Title: Pseudomonas putida Gluconate transporter (gntP)

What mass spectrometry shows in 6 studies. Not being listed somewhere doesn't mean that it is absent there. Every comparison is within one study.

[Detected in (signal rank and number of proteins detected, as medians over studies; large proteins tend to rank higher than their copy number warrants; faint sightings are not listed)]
  cultured cells | rank 340 of 1900 (6 studies, 290 to 650)

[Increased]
  Pseudomonas putida KT2440 strain HGL0496 cultured in M9 glucose medium; isoprenol vs no isoprenol: 1.9× (n=3)
  Pseudomonas putida KT2440 strain HGL0500 cultured in M9 glucose medium; isoprenol vs no isoprenol: 1.8× (n=3)
  Pseudomonas putida KT2440 strain HGL0638 cultured in M9 glucose medium; isoprenol vs no isoprenol: 1.7× (n=3)

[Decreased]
  Pseudomonas putida KT2440 wild-type strain cultures; acetate vs glucose as carbon source: 5.5× (n=3)
  Pseudomonas putida KT2440 wild-type strain cultures; glucose with acetate vs glucose alone: 2.2× (n=3)
  Pseudomonas putida KT2440 engineered strain 2595; 48 h vs 8 h in deepwell plates: 1.6× (n=3)
  Pseudomonas putida KT2440 engineered strain 2595; 24 h vs 8 h in tubes: 1.9× (n=3)
  Pseudomonas putida KT2440 engineered strain 2595; 48 h vs 8 h in tubes: 2.7× (n=3)